# Cellobiose-adapted versus glucose-grown Zymomonas mobilis expressing a Caulobacter β-glucosidase: cellular proteins (rows 1–179 of 719)

Zymomonas mobilis cannot natively use cellobiose. A ZM4 strain expressing a Caulobacter crescentus GH3 β-glucosidase could grow on it after a prolonged lag, during which the cells underwent a reversible, non-genetic adaptation. Cell pellets from cellobiose-adapted cultures were compared with those of the same strain grown on glucose.

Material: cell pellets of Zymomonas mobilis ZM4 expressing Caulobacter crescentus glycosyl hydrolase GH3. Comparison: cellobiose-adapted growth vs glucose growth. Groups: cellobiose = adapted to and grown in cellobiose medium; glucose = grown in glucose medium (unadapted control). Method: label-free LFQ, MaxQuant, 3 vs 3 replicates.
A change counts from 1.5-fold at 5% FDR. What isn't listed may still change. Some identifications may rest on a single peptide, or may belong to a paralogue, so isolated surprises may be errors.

Of 1510 proteins tested, 386 were higher and 333 lower in “cellobiose” than in “glucose”.

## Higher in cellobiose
Uncharacterized protein (ZMO1396): 370×, 3/3 agree, q=4e-08; Lytic transglycosylase catalytic (ZMO1186): 58×, 3/3 agree, q=5e-10; Porin domain-containing protein (ZMO1440): 51×, 3/3 agree, q=3e-07; Short-chain dehydrogenase/reductase SDR (ZMO1576): 23×, 3/3 agree, q=2e-11; Peptidase M23 (ZMO1403): 18×, 3/3 agree, q=7e-08; Short-chain dehydrogenase/reductase SDR (ZMO1372): 18×, 3/3 agree, q=6e-09; Aldo/keto reductase (ZMO1344): 17×, 3/3 agree, q=2e-10; Aldehyde Dehydrogenase (ZMO1754): 14×, 3/3 agree, q=7e-11; TonB-dependent siderophore receptor (ZMO1631): 12×, 3/3 agree, q=7e-05; Uncharacterized protein (ZMO1373): 11×, 3/3 agree, q=1e-08; Zinc-type alcohol dehydrogenase-like protein (ZMO1696): 11×, 3/3 agree, q=4e-08; 2-nitropropane dioxygenase NPD (ZMO1861): 10×, 3/3 agree, q=4e-10; DUF3617 family protein (ZMO0747): 8.6×, 3/3 agree, q=5e-08; Uncharacterized protein (ZMO1700): 7.9×, 3/3 agree, q=1e-06; Uncharacterized protein (ZMO1587): 7.4×, 3/3 agree, q=4e-06; Heavy metal transport/detoxification protein (ZMO0916): 7.3×, 3/3 agree, q=3e-09.
Uncharacterized protein (ZMO1521): 7.3×, 3/3 agree, q=7e-08; Cyclopropane-fatty-acyl-phospholipid synthase (ZMO1033): 6.8×, 3/3 agree, q=5e-09; Catalase (ZMO0918): 6.8×, 3/3 agree, q=2e-09; DUF2141 domain-containing protein (ZMO1392): 6×, 3/3 agree, q=2e-08; Alcohol dehydrogenase 1 (adhA): 5.9×, 3/3 agree, q=1e-08; Cold-shock DNA-binding domain protein (ZMO0925): 5.8×, 3/3 agree, q=5e-08; Uncharacterized oxidoreductase YghA (ZMO0309): 5.7×, 3/3 agree, q=8e-09; NAD(P)H dehydrogenase (quinone) (trpR): 5.7×, 3/3 agree, q=9e-10; Calcium-binding EF-hand-containing protein (ZMO1034): 5.6×, 3/3 agree, q=2e-08; Cupin domain-containing protein (ZMO0674): 5.5×, 3/3 agree, q=4e-08; Phage shock protein A, PspA (ZMO1063): 5.5×, 3/3 agree, q=5e-08; NADH:flavin oxidoreductase/NADH oxidase (ZMO1885): 5.4×, 3/3 agree, q=1e-09; Nitrilase/cyanide hydratase and apolipoprotein N-acyltransferase (ZMO1207): 5.3×, 3/3 agree, q=6e-09; TonB-dependent siderophore receptor (ZMO1822): 5.3×, 3/3 agree, q=5e-08; DUF4136 domain-containing protein (ZMO1641): 5.2×, 3/3 agree, q=4e-08; Carbohydrate-selective porin OprB (ZMO1859): 5×, 3/3 agree, q=1e-08.
ZMO2041: 5×, 3/3 agree, q=6e-09; Short-chain dehydrogenase/reductase SDR (ZMO0318): 5×, 3/3 agree, q=2e-08; ZMOp33x022: 4.9×, 3/3 agree, q=2e-07; YceI family protein (ZMO1334): 4.8×, 3/3 agree, q=2e-08; Mutant aldo/keto reductase (ZMO0976): 4.7×, 3/3 agree, q=2e-08; Putative quercetin 2,3-dioxygenase ZMO1337 (ZMO1337): 4.6×, 3/3 agree, q=6e-08; BolA family protein (ZMO1874): 4.4×, 3/3 agree, q=9e-07; P-type Cu(+) transporter (ZMO0915): 4.4×, 3/3 agree, q=2e-08; ZMO0998: 4.4×, 3/3 agree, q=1e-08; Ankyrin (ZMO0035): 4.3×, 3/3 agree, q=4e-08; NLP/P60 protein (ZMO0805): 4.3×, 3/3 agree, q=8e-09; 17 kDa surface antigen (ZMO0435): 4.3×, 3/3 agree, q=8e-06; L-2-amino-thiazoline-4-carboxylic acid hydrolase-like protein (ZMO0313): 4.2×, 3/3 agree, q=1e-08; OsmC family protein (ZMO0693): 4.1×, 3/3 agree, q=1e-08; Cytoplasmic protein (ZMO1010): 4.1×, 3/3 agree, q=8e-07; SGNH hydrolase-type esterase domain-containing protein (ZMO0445): 4.1×, 3/3 agree, q=4e-07.
Amidohydrolase (ZMO0312): 4.1×, 3/3 agree, q=6e-09; ZMO0038: 4×, 3/3 agree, q=2e-07; Aldose 1-epimerase (ZMO0889): 4×, 3/3 agree, q=1e-08; 2-hydroxyacid dehydrogenase homolog (ddh): 4×, 3/3 agree, q=6e-09; Phage shock protein C, PspC (ZMO1065): 3.9×, 3/3 agree, q=5e-08; Levansucrase (sacB): 3.9×, 3/3 agree, q=9e-07; Uncharacterized protein (ZMO1958): 3.9×, 3/3 agree, q=2e-05; beta-lactamase (ZMO1967): 3.9×, 3/3 agree, q=7e-07; DUF885 domain-containing protein (ZMO0912): 3.9×, 3/3 agree, q=2e-08; DUF4230 domain-containing protein (ZMO1872): 3.8×, 3/3 agree, q=1e-08; Lipoprotein (ZMO1892): 3.8×, 3/3 agree, q=1e-08; Phage shock protein B (ZMO1064): 3.8×, 3/3 agree, q=7e-06; beta-galactosidase (ZMO0904): 3.7×, 3/3 agree, q=9e-09; Disulfide bond formation protein DsbB (ZMO1668): 3.7×, 3/3 agree, q=2e-05; SMP-30/Gluconolaconase/LRE domain protein (ZMO1983): 3.7×, 3/3 agree, q=0.0009; Murein endopeptidase K (ZMO0331): 3.6×, 3/3 agree, q=6e-06.
TonB-dependent receptor (ZMO1522): 3.6×, 3/3 agree, q=7e-08; Nucleotide-binding protein ZMO1325 (ZMO1325): 3.6×, 3/3 agree, q=2e-07; DUF445 domain-containing protein (ZMO0290): 3.5×, 3/3 agree, q=1e-07; Aldo/keto reductase (ZMO1984): 3.5×, 3/3 agree, q=1e-07; Succinylglutamic semialdehyde dehydrogenase (ZMO1272): 3.5×, 3/3 agree, q=1e-08; Peptidase M24 (ZMO0491): 3.5×, 3/3 agree, q=3e-09; Amidohydrolase 3 (ZMO1273): 3.4×, 3/3 agree, q=2e-06; Acyl-CoA:diacylglycerol acyltransferase (ZMO1602): 3.4×, 3/3 agree, q=4e-08; Peptidase M61 domain protein (ZMO1593): 3.4×, 3/3 agree, q=9e-09; ParB-like nuclease (ZMO0350): 3.4×, 3/3 agree, q=2e-08; Lytic murein transglycosylase (ZMO1087): 3.4×, 3/3 agree, q=3e-08; Mannitol dehydrogenase domain protein (ZMO1449): 3.4×, 3/3 agree, q=4e-08; PurR-regulated permease PerM (ZMO0653): 3.3×, 3/3 agree, q=1e-06; Uncharacterized protein (ZMO1473): 3.3×, 3/3 agree, q=7e-07; Cysteine synthase (ZMO0748): 3.3×, 3/3 agree, q=1e-08; Integration host factor subunit beta (ZMO1801): 3.3×, 3/3 agree, q=2e-07.
Carbohydrate-selective porin OprB (ZMO0847): 3.3×, 3/3 agree, q=1e-08; Ribonucleoside-diphosphate reductase subunit beta (ZMO0443): 3.2×, 3/3 agree, q=9e-09; Sucrose-6-phosphate hydrolase (sacA): 3.2×, 3/3 agree, q=1e-07; Exodeoxyribonuclease III Xth (ZMO1401): 3.2×, 3/3 agree, q=1e-08.

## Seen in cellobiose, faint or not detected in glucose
Uncharacterized protein ZMO1243 (ZMO1243): 3/3 replicates; Uncharacterized protein (ZMO1129): 3/3 replicates; PepSY domain-containing protein (ZMO0112): 3/3 replicates; Lipopolysaccharide assembly protein A domain-containing protein (ZMO0588): 3/3 replicates; Aminotransferase class-III (ZMO1382): 3/3 replicates; TonB-dependent receptor (ZMO1463): 3/3 replicates; Uncharacterized protein (ZMO0824): 3/3 replicates; Phage protein (ZMO0901): 3/3 replicates; ZMOp33x036: 3/3 replicates; Sel1 domain protein repeat-containing protein (ZMO0029): 3/3 replicates; TonB-dependent receptor plug (ZMO1986): 3/3 replicates.

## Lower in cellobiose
Ribosyldihydronicotinamide dehydrogenase (Quinone) (ZMO1949): 14×, 3/3 agree, q=3e-07; DEAD/DEAH box helicase domain protein (ZMO1417): 10×, 3/3 agree, q=9e-10; NERD domain protein (ZMO0894): 9.8×, 3/3 agree, q=6e-07; Bifunctional protein FolD (folD): 8.3×, 3/3 agree, q=4e-10; Uncharacterized protein (ZMO1458): 7.8×, 3/3 agree, q=9e-08; Anaerobic ribonucleoside-triphosphate reductase (ZMO1025): 7.7×, 3/3 agree, q=8e-10; Large ribosomal subunit protein uL30 (rpmD): 7.3×, 3/3 agree, q=3e-08; Hopene-associated glycosyltransferase HpnB (ZMO0868): 6.9×, 3/3 agree, q=2e-06; Single-stranded-DNA-specific exonuclease RecJ (ZMO1231): 6.4×, 3/3 agree, q=3e-07; 5-aminolevulinate synthase (ZMO1198): 6.3×, 3/3 agree, q=4e-09; ABC transporter related protein (ZMO1355): 5.8×, 3/3 agree, q=6e-09; Secreted protein (ZMO1976): 4.9×, 3/3 agree, q=3e-07; Phosphomethylpyrimidine synthase (thiC): 4.7×, 3/3 agree, q=5e-08; TIR protein (ZMO1589): 4.5×, 3/3 agree, q=2e-08; Flagellin domain protein (ZMO0604): 4.4×, 3/3 agree, q=1e-08; Pyrimidine 5'-nucleotidase (ZMO0430): 4.1×, 3/3 agree, q=1e-07; Probable branched-chain-amino-acid aminotransferase (ZMO0343): 4.1×, 3/3 agree, q=9e-08; ZMO2003: 4×, 3/3 agree, q=1e-08; 2-nitropropane dioxygenase NPD (ZMO1652): 3.8×, 3/3 agree, q=3e-09; Elongation factor Ts (tsf): 3.7×, 3/3 agree, q=6e-09; Phosphoglucosamine mutase (glmM): 3.7×, 3/3 agree, q=6e-09; Transcriptional regulator, CarD family (ZMO0221): 3.6×, 3/3 agree, q=1e-08; ZMO1507: 3.5×, 3/3 agree, q=6e-07; Ribosome maturation factor RimP (rimP): 3.5×, 3/3 agree, q=5e-08; ZMOp39x018: 3.5×, 3/3 agree, q=1e-08; Large ribosomal subunit protein uL10 (rplJ): 3.4×, 3/3 agree, q=3e-08; Flagellum-specific ATP synthase (ZMO0637): 3.3×, 3/3 agree, q=2e-08; Crossover junction endodeoxyribonuclease RuvC (ruvC): 3.3×, 3/3 agree, q=1e-06; ATPase-like protein (ZMO0124): 3.3×, 3/3 agree, q=1e-07.
Thiamine pyrophosphate protein TPP binding domain protein (ZMO0687): 3.2×, 3/3 agree, q=2e-08; Glycosyl transferase group 1 (ZMO1287): 3.2×, 3/3 agree, q=7e-08; Peptidyl-tRNA hydrolase (pth): 3.2×, 3/3 agree, q=4e-07; Sec translocon accessory complex subunit YajC (ZMO1898): 3.2×, 3/3 agree, q=3e-08; Import inner membrane translocase subunit Tim44 (ZMO1636): 3.2×, 3/3 agree, q=1e-08; Portal protein (ZMO0380): 3.2×, 3/3 agree, q=0.02; Peptidase U32 (ZMO1925): 3.2×, 3/3 agree, q=2e-08; AcrB/AcrD/AcrF family protein (ZMO0500): 3.1×, 3/3 agree, q=3e-06; Transcriptional regulator, LacI family (ZMO1283): 3.1×, 3/3 agree, q=2e-08; Uncharacterized protein (ZMO1012): 3.1×, 3/3 agree, q=1e-06; Flagellar assembly protein FliH (ZMO0636): 3.1×, 3/3 agree, q=5e-08; Transketolase (ZMO0176): 3×, 3/3 agree, q=1e-08; ZMO0784: 3×, 3/3 agree, q=1e-06; Carrier domain-containing protein (ZMO2012): 3×, 3/3 agree, q=1e-06; Uncharacterized protein (ZMO2014): 2.9×, 3/3 agree, q=2e-08; Flagellar secretion chaperone FliS (ZMO0652): 2.9×, 3/3 agree, q=1e-06; Class I peptide chain release factor (ZMO0506): 2.8×, 3/3 agree, q=6e-06; DUF4167 domain-containing protein (ZMO1511): 2.8×, 3/3 agree, q=5e-08; DUF1330 domain-containing protein (ZMO0222): 2.8×, 3/3 agree, q=9e-08; Methionine synthase (ZMO1746): 2.8×, 3/3 agree, q=4e-08; Probable transcriptional regulatory protein ZMO0153 (ZMO0153): 2.8×, 3/3 agree, q=2e-08; ZMOp36x040: 2.8×, 3/3 agree, q=6e-07; Chromosomal replication initiator protein DnaA (dnaA): 2.8×, 3/3 agree, q=2e-06; Sulphate transporter (ZMO0546): 2.7×, 3/3 agree, q=4e-06; UPF0260 protein ZMO0033 (ZMO0033): 2.7×, 3/3 agree, q=9e-06; Hopanoid biosynthesis associated radical SAM protein HpnH (ZMO0874): 2.7×, 3/3 agree, q=6e-08; Peptidase S16 lon domain protein (ZMO1704): 2.7×, 3/3 agree, q=3e-07; Uncharacterized RNA pseudouridine synthase ZMO0505 (ZMO0505): 2.7×, 3/3 agree, q=7e-08; ZMO0737: 2.6×, 3/3 agree, q=4e-07.
Sigma54 specific transcriptional regulator, Fis family (ZMO0631): 2.6×, 3/3 agree, q=7e-07; Small ribosomal subunit protein uS11 (rpsK): 2.6×, 3/3 agree, q=6e-07; ATP-dependent helicase HrpB (ZMO0565): 2.6×, 3/3 agree, q=4e-07; S-adenosylmethionine:tRNA ribosyltransferase-isomerase (queA): 2.6×, 3/3 agree, q=1e-06; Biotin/acetyl-CoA-carboxylase ligase (ZMO1868): 2.6×, 3/3 agree, q=3e-06; GCN5-related N-acetyltransferase (ZMO0508): 2.6×, 3/3 agree, q=4e-06; ZMO1622: 2.6×, 3/3 agree, q=7e-07; PfkB domain protein (ZMO1895): 2.6×, 3/3 agree, q=5e-08; ZMOp36x028: 2.6×, 3/3 agree, q=8e-06; CobQ/CobB/MinD/ParA nucleotide binding domain-containing protein (ZMO1081): 2.5×, 3/3 agree, q=2e-06; ATP synthase subunit delta (atpH): 2.5×, 3/3 agree, q=6e-06; Acetolactate synthase small subunit (ZMO1140): 2.5×, 3/3 agree, q=2e-08; ZMO1812: 2.5×, 3/3 agree, q=2e-08; ZMO0827: 2.5×, 3/3 agree, q=2e-07; Methionine synthase (ZMO1745): 2.5×, 3/3 agree, q=9e-08; tRNA (guanine-N(7)-)-methyltransferase (trmB): 2.5×, 3/3 agree, q=1e-06; CTP synthase (pyrG): 2.5×, 3/3 agree, q=8e-08; Methyltransferase (ZMO1005): 2.5×, 3/3 agree, q=4e-07; Squalene-hopene cyclase (ZMO1548): 2.4×, 3/3 agree, q=2e-07; Phosphoesterase PA-phosphatase related protein (ZMO0513): 2.4×, 3/3 agree, q=3e-05; CheX protein (ZMO0084): 2.4×, 3/3 agree, q=8e-05; ATPase involved in DNA repair (ZMO1536): 2.4×, 3/3 agree, q=8e-08; Large ribosomal subunit protein uL18 (rplR): 2.4×, 3/3 agree, q=9e-07; Nucleotidyl transferase (ZMO1100): 2.4×, 3/3 agree, q=3e-08; histidine kinase (ZMO0548): 2.4×, 3/3 agree, q=4e-07.

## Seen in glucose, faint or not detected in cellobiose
DUF2628 domain-containing protein (ZMO1633): 3/3 replicates.

Many envelope and stress proteins rise on cellobiose, among them a porin-domain protein, a lytic transglycosylase, a peptidase M23, TonB-dependent receptors, phage shock protein A, catalase, alkyl hydroperoxide reductase C, an aldo/keto reductase and short-chain reductases. Ribosomal proteins, elongation factor Ts and flagellar proteins fall. Growth on cellobiose is slow and glucose-limited, so part of the difference may reflect slower growth and not cellobiose itself.